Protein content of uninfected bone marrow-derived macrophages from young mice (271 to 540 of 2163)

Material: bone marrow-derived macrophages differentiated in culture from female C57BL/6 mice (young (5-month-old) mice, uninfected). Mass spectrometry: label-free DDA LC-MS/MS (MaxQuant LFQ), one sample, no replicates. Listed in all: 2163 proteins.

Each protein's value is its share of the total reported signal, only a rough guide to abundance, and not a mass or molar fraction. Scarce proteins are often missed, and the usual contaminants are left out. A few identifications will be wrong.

rank	gene	description	abundance (ppm)
271	Gclm	Glutamate--cysteine ligase regulatory subunit	530
272	H2ac20/Hist2h2aa1	Histone H2A type 2-C	530
273	Ybx1	Y-box-binding protein 1	530
274	Atp6v0d1	V-type proton ATPase subunit d 1	530
275	Pdxk	Pyridoxal kinase	530
276	Cox5a	Cytochrome c oxidase subunit 5A, mitochondrial	530
277	Obscn	Obscurin	530
278	Man2b1	Lysosomal alpha-mannosidase	520
279	Hexa	Beta-hexosaminidase subunit alpha	520
280	Rab5c	Ras-related protein Rab-5C	510
281	Rpl34	Large ribosomal subunit protein eL34	510
282	Serbp1	SERPINE1 mRNA-binding protein 1	510
283	Gsta3	Glutathione S-transferase A3	510
284	Hmgb1	High mobility group protein B1	510
285	Psma6	Proteasome subunit alpha type-6	510
286	Uap1l1	UDP-N-acetylhexosamine pyrophosphorylase-like protein 1	510
287	Rps10	Small ribosomal subunit protein eS10	510
288	Canx	Calnexin	510
289	Rps16	Small ribosomal subunit protein uS9	510
290	C3	Complement C3	500
291	Ppp2r1a	Serine/threonine-protein phosphatase 2A 65 kDa regulatory subunit A alpha isoform	500
292	Rpl13a	Large ribosomal subunit protein uL13	500
293	Snx5	Sorting nexin-5	490
294	Lsp1	Lymphocyte-specific protein 1	490
295	Rps7	Small ribosomal subunit protein eS7	490
296	Naca	Nascent polypeptide-associated complex subunit alpha, muscle-specific form	490
297	Hnrnpu	Heterogeneous nuclear ribonucleoprotein U	490
298	Atp1a1	Sodium/potassium-transporting ATPase subunit alpha-1	490
299	Actn4	Alpha-actinin-4	480
300	Bcap31	B-cell receptor-associated protein 31	480
301	Rpl9	Large ribosomal subunit protein uL6	470
302	Atp5f1d	ATP synthase F(1) complex subunit delta, mitochondrial	470
303	Esyt1	Extended synaptotagmin-1	470
304	Atp6v1e1	V-type proton ATPase subunit E 1	470
305	Hnrnpk	Heterogeneous nuclear ribonucleoprotein K	470
306	Tpp1	Tripeptidyl-peptidase 1	460
307	Cst3	Cystatin-C	460
308	Rps27	Small ribosomal subunit protein eS27	460
309	Cox7a2	Cytochrome c oxidase subunit 7A2, mitochondrial	450
310	Rps15a	Small ribosomal subunit protein uS8	450
311	Hexb	Beta-hexosaminidase subunit beta	450
312	Uba1	Ubiquitin-like modifier-activating enzyme 1	450
313	Erp29	Endoplasmic reticulum resident protein 29	450
314	Eef1g	Elongation factor 1-gamma	450
315	Tspan14	Tetraspanin-14	450
316	Fcer1g	High affinity immunoglobulin epsilon receptor subunit gamma	440
317	Lyz1	Lysozyme C-1	440
318	Rpl3	Large ribosomal subunit protein uL3	440
319	Pdia6	Protein disulfide-isomerase A6	440
320	Rps15	Small ribosomal subunit protein uS19	440
321	Rpl38	Large ribosomal subunit protein eL38	440
322	Fau	Ubiquitin-like FUBI-ribosomal protein eS30 fusion protein	440
323	Fth1	Ferritin heavy chain	440
324	Rrbp1	Ribosome-binding protein 1	440
325	Park7	Parkinson disease protein 7 homolog	440
326	Vdac1	Non-selective voltage-gated ion channel VDAC1	430
327	Pld4	5'-3' exonuclease PLD4	430
328	Fermt3	Fermitin family homolog 3	430
329	Rps13	Small ribosomal subunit protein uS15	430
330	Slc4a2	Anion exchange protein 2	430
331	Prg2	Bone marrow proteoglycan	430
332	Mfge8	Lactadherin	430
333	Atp5po	ATP synthase peripheral stalk subunit OSCP, mitochondrial	420
334	Anxa7	Annexin A7	420
335	M6pr	Cation-dependent mannose-6-phosphate receptor	420
336	Ywhaq	14-3-3 protein theta	420
337	Atp5mf	ATP synthase F(0) complex subunit f, mitochondrial	420
338	Rbm3	RNA-binding protein 3	420
339	Prdx6	Peroxiredoxin-6	420
340	Rps23	Small ribosomal subunit protein uS12	410
341	Ube2l3	Ubiquitin-conjugating enzyme E2 L3	410
342	Eif5a/Eif5a2	Eukaryotic translation initiation factor 5A-1	410
343	Rab1b	Ras-related protein Rab-1B	410
344	Rps28	Small ribosomal subunit protein eS28	410
345	Rps24	Small ribosomal subunit protein eS24	410
346	H1-1	Histone H1.1	400
347	Gmfb	Glia maturation factor beta	400
348	Atp6v1h	V-type proton ATPase subunit H	400
349	Tmed10	Transmembrane emp24 domain-containing protein 10	400
350	Trim28	Transcription intermediary factor 1-beta	400
351	Csf1	Macrophage colony-stimulating factor 1	400
352	Plec	Plectin	390
353	Gns	N-acetylglucosamine-6-sulfatase	390
354	C4b	Complement C4-B	390
355	Tpm4	Tropomyosin alpha-4 chain	390
356	Ugt1a7	UDP-glucuronosyltransferase 1A7	390
357	Brk1	Protein BRICK1	390
358	Rpl5	Large ribosomal subunit protein uL18	390
359	Fkbp1a	Peptidyl-prolyl cis-trans isomerase FKBP1A	380
360	Psma5	Proteasome subunit alpha type-5	380
361	Cct3	T-complex protein 1 subunit gamma	380
362	Lrrc59	Leucine-rich repeat-containing protein 59	380
363	Psmb1	Proteasome subunit beta type-1	380
364	Rtn3	Reticulon-3	380
365	Scpep1	Retinoid-inducible serine carboxypeptidase	380
366	Hk3	Hexokinase-3	380
367	Ide	Insulin-degrading enzyme	380
368	Ptms	Parathymosin	380
369	Nbea	Neurobeachin	370
370	Ube2n	Ubiquitin-conjugating enzyme E2 N	370
371	Ddx5	Probable ATP-dependent RNA helicase DDX5	370
372	Sumo3	Small ubiquitin-related modifier 3	370
373	Rps21	Small ribosomal subunit protein eS21	370
374	Hsp90aa1	Heat shock protein HSP 90-alpha	370
375	Rps5	Small ribosomal subunit protein uS7	370
376	Snx2	Sorting nexin-2	370
377	Akr1b8	Aldose reductase-related protein 2	370
378	Pa2g4	Proliferation-associated protein 2G4	370
379	Ranbp1	Ran-specific GTPase-activating protein	370
380	Cmpk1	UMP-CMP kinase	370
381	Ftl1	Ferritin light chain 1	370
382	Clta	Clathrin light chain A	370
383	Atp5pf	ATP synthase peripheral stalk subunit F6, mitochondrial	370
384	Sfpq	Splicing factor, proline- and glutamine-rich	370
385	Atp5f1c	ATP synthase F(1) complex subunit gamma, mitochondrial	360
386	Pabpc1	Polyadenylate-binding protein 1	360
387	Gnb1	Guanine nucleotide-binding protein G(I)/G(S)/G(T) subunit beta-1	360
388	Rps17	Small ribosomal subunit protein eS17	360
389	Rpn2	Dolichyl-diphosphooligosaccharide--protein glycosyltransferase subunit 2	360
390	Atp5pd	ATP synthase peripheral stalk subunit d, mitochondrial	360
391	Cox4i1	Cytochrome c oxidase subunit 4 isoform 1, mitochondrial	360
392	Capn2	Calpain-2 catalytic subunit	360
393	Gnpda1	Glucosamine-6-phosphate deaminase 1	350
394	Arl8a	ADP-ribosylation factor-like protein 8A	350
395	Renbp	N-acylglucosamine 2-epimerase	350
396	Acaa2	3-ketoacyl-CoA thiolase, mitochondrial	350
397	Cox6c	Cytochrome c oxidase subunit 6C	350
398	Ptges3	Prostaglandin E synthase 3	340
399	Vwa5a	von Willebrand factor A domain-containing protein 5A	340
400	Gltp	Glycolipid transfer protein	340
401	Psma1	Proteasome subunit alpha type-1	340
402	Atp5pb	ATP synthase peripheral stalk subunit b, mitochondrial	340
403	B2m	Beta-2-microglobulin	340
404	Cops4	COP9 signalosome complex subunit 4	340
405	Rpn1	Dolichyl-diphosphooligosaccharide--protein glycosyltransferase subunit 1	340
406	Ube2d2/Ube2d3/Ube2d1/…	Ubiquitin-conjugating enzyme E2 D2	340
407	Lilrb4a	Leukocyte immunoglobulin-like receptor subfamily B member 4A	330
408	Psma3	Proteasome subunit alpha type-3	330
409	Capza1	F-actin-capping protein subunit alpha-1	330
410	Psmb6	Proteasome subunit beta type-6	330
411	Hspa4	Heat shock 70 kDa protein 4	330
412	Atp5me	ATP synthase F(0) complex subunit e, mitochondrial	330
413	Hprt1	Hypoxanthine-guanine phosphoribosyltransferase	330
414	Cox5b	Cytochrome c oxidase subunit 5B, mitochondrial	330
415	Dync1h1	Cytoplasmic dynein 1 heavy chain 1	330
416	Msr1	Macrophage scavenger receptor types I and II	330
417	Tufm	Elongation factor Tu, mitochondrial	330
418	Hsd17b12	Very-long-chain 3-oxoacyl-CoA reductase	330
419	Eif2s2	Eukaryotic translation initiation factor 2 subunit 2	320
420	Fn1	Fibronectin	320
421	Niban2	Protein Niban 2	320
422	Ptpn6	Tyrosine-protein phosphatase non-receptor type 6	320
423	Aldh9a1	4-trimethylaminobutyraldehyde dehydrogenase	320
424	Sh3bgrl	Adapter Sh3bgrl	320
425	H2-D1/H2-L	H-2 class I histocompatibility antigen, D-B alpha chain	320
426	Rnf13	E3 ubiquitin-protein ligase RNF13	320
427	Cct8	T-complex protein 1 subunit theta	320
428	Rap2b	Ras-related protein Rap-2b	320
429	Cct4	T-complex protein 1 subunit delta	320
430	Reep5	Receptor expression-enhancing protein 5	310
431	Syk	Tyrosine-protein kinase SYK	310
432	Vps35	Vacuolar protein sorting-associated protein 35	310
433	Txndc17	Thioredoxin domain-containing protein 17	310
434	Psmd2	26S proteasome non-ATPase regulatory subunit 2	310
435	Psma4	Proteasome subunit alpha type-4	310
436	Blvra	Biliverdin reductase A	310
437	Lgmn	Legumain	310
438	Lgals3bp	Galectin-3-binding protein	310
439	Plek	Pleckstrin	310
440	Coro1b	Coronin-1B	310
441	Txnl1	Thioredoxin-like protein 1	310
442	Cd44	CD44 antigen	310
443	Hnrnpab	Heterogeneous nuclear ribonucleoprotein A/B	310
444	Eif2s3x	Eukaryotic translation initiation factor 2 subunit 3, X-linked	310
445	Aco2	Aconitate hydratase, mitochondrial	310
446	Phb2	Prohibitin-2	300
447	Slc25a4	ADP/ATP translocase 1	300
448	Srsf2	Serine/arginine-rich splicing factor 2	300
449	Mtrex	Exosome RNA helicase MTR4	300
450	Sypl1	Synaptophysin-like protein 1	300
451	Mgst3	Glutathione S-transferase 3, mitochondrial	300
452	Hnrnpa1	Heterogeneous nuclear ribonucleoprotein A1	300
453	Vps29	Vacuolar protein sorting-associated protein 29	300
454	Srsf3	Serine/arginine-rich splicing factor 3	300
455	Set	Protein SET	300
456	Tcirg1	V-type proton ATPase subunit a	300
457	Niban1	Protein Niban 1	300
458	Gla	Alpha-galactosidase A	300
459	Gsto1	Glutathione S-transferase omega-1	300
460	Dusp3	Dual specificity protein phosphatase 3	300
461	Sqstm1	Sequestosome-1	300
462	Tpd52	Tumor protein D52	300
463	Hnrnpm	Heterogeneous nuclear ribonucleoprotein M	290
464	Sod2	Superoxide dismutase [Mn], mitochondrial	290
465	Mpp1	55 kDa erythrocyte membrane protein	290
466	H2az2/H2az1	Histone H2A.V	290
467	Anp32b	Acidic leucine-rich nuclear phosphoprotein 32 family member B	290
468	Hsd17b4	Peroxisomal multifunctional enzyme type 2	290
469	Pdia4	Protein disulfide-isomerase A4	290
470	Cox6b1	Cytochrome c oxidase subunit 6B1	290
471	Asah1	Acid ceramidase	290
472	Psma7	Proteasome subunit alpha type-7	290
473	Qdpr	Dihydropteridine reductase	290
474	Rab10	Ras-related protein Rab-10	290
475	Rpl17	Large ribosomal subunit protein uL22	280
476	Phb1	Prohibitin 1	280
477	Rpl18a	Large ribosomal subunit protein eL20	280
478	Cct6a	T-complex protein 1 subunit zeta	280
479	Anxa6	Annexin A6	280
480	Hk1	Hexokinase-1	280
481	Plin3	Perilipin-3	280
482	Ptprc	Receptor-type tyrosine-protein phosphatase C	280
483	Rpl35a	Large ribosomal subunit protein eL33	280
484	Nap1l1	Nucleosome assembly protein 1-like 1	280
485	Myo1f	Unconventional myosin-If	280
486	Rab18	Ras-related protein Rab-18	280
487	Erh	Enhancer of rudimentary homolog	280
488	Ncl	Nucleolin	280
489	Atp5mg	ATP synthase F(0) complex subunit g, mitochondrial	280
490	Tmed9	Transmembrane emp24 domain-containing protein 9	280
491	Scp2	Sterol carrier protein 2	280
492	Fasn	Fatty acid synthase	280
493	Rps29	Small ribosomal subunit protein uS14	280
494	Eef1b	Elongation factor 1-beta	270
495	Ufm1	Ubiquitin-fold modifier 1	270
496	Vapb	Vesicle-associated membrane protein-associated protein B	270
497	St13	Hsc70-interacting protein	270
498	Mvp	Major vault protein	270
499	Ifitm3	Interferon-induced transmembrane protein 3	270
500	Mapk3	Mitogen-activated protein kinase 3	270
501	Alcam	CD166 antigen	270
502	Hnrnph1	Heterogeneous nuclear ribonucleoprotein H	270
503	Nme1	Nucleoside diphosphate kinase A	270
504	Rab8b	Ras-related protein Rab-8B	270
505	Macroh2a1	Core histone macro-H2A.1	270
506	Ndufa4	Cytochrome c oxidase subunit NDUFA4	270
507	Ncf1	Neutrophil cytosol factor 1	270
508	Cd9	CD9 antigen	270
509	Etfa	Electron transfer flavoprotein subunit alpha, mitochondrial	270
510	Csrp1	Cysteine and glycine-rich protein 1	260
511	Hnrnpf	Heterogeneous nuclear ribonucleoprotein F	260
512	Cct7	T-complex protein 1 subunit eta	260
513	Psmb7	Proteasome subunit beta type-7	260
514	Cct5	T-complex protein 1 subunit epsilon	260
515	Npc1	NPC intracellular cholesterol transporter 1	260
516	Slc25a11	Mitochondrial 2-oxoglutarate/malate carrier protein	260
517	Eif4h	Eukaryotic translation initiation factor 4H	260
518	Sirpa	Tyrosine-protein phosphatase non-receptor type substrate 1	260
519	Atp6v1c1	V-type proton ATPase subunit C 1	260
520	Ptbp3	Polypyrimidine tract-binding protein 3	260
521	Lrp1	Prolow-density lipoprotein receptor-related protein 1	260
522	Hyou1	Hypoxia up-regulated protein 1	260
523	Gba1	Lysosomal acid glucosylceramidase	260
524	Tcp1	T-complex protein 1 subunit alpha	260
525	Uqcrc2	Cytochrome b-c1 complex subunit 2, mitochondrial	260
526	Ncf2	Neutrophil cytosol factor 2	250
527	Chmp4b	Charged multivesicular body protein 4b	250
528	Prdx3	Thioredoxin-dependent peroxide reductase, mitochondrial	250
529	Rnpep	Aminopeptidase B	250
530	Arf4	ADP-ribosylation factor 4	250
531	Rab2a/Rab2b	Ras-related protein Rab-2A	250
532	Ddost	Dolichyl-diphosphooligosaccharide--protein glycosyltransferase 48 kDa subunit	250
533	Ppp1ca	Serine/threonine-protein phosphatase PP1-alpha catalytic subunit	250
534	Actr1a	Alpha-centractin	250
535	Psmb4	Proteasome subunit beta type-4	250
536	Abhd12	Lysophosphatidylserine lipase ABHD12	250
537	Atic	Bifunctional purine biosynthesis protein ATIC	250
538	Pafah1b1	Platelet-activating factor acetylhydrolase IB subunit beta	250
539	Got1	Aspartate aminotransferase, cytoplasmic	250
540	Eif2s1	Eukaryotic translation initiation factor 2 subunit 1	250